## EGM_16983 (Eukaryotic translation initiation factor 5), Macaca fascicularis

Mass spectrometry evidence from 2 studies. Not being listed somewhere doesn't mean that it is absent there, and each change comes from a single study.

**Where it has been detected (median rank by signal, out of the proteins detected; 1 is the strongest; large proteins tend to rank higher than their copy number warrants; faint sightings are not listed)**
spinal cord | no. 1400 of 5200 (1 study)
cerebral cortex | no. 1800 of 5300 (1 study)
liver | no. 1700 of 4300 (1 study)